## flgF (Flagellar basal-body rod protein FlgF) in Pseudomonas putida

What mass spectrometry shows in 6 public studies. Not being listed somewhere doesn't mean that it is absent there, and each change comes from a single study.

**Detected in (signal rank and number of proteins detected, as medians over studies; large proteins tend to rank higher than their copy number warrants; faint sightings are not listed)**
cultured cells — no. 1800 of 2600 (3 studies, 1100 to 2600)

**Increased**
Pseudomonas putida KT2440 wild-type cells carrying plasmid pTE518; 1 g/L isoprenol vs glucose: 6.6× (n=2)
Pseudomonas putida KT2440 engineered strain 2595; 24 h vs 8 h in tubes: 2.8× (n=3)

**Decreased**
engineered Pseudomonas putida KT2440 strain 2162 cells; fleQ deletion vs parent strain: quantified only in parent 2162 (n=4)
Pseudomonas putida KT2440 CRISPRi strains engineered for isoprenol production; CRISPRi PP_0814+PP_0815+PP_1506 vs control strain: quantified only in control (n=3)

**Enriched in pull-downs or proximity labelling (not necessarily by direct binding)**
Pseudomonas putida KT2440 cells labeled in situ and enriched on streptavidin; PQQ2 probe vs native PQQ: quantified only in PQQ2 probe (n=4)
Pseudomonas putida KT2440 cells labeled in situ and enriched on streptavidin; PQQ4 probe vs native PQQ: quantified only in PQQ4 probe (n=4)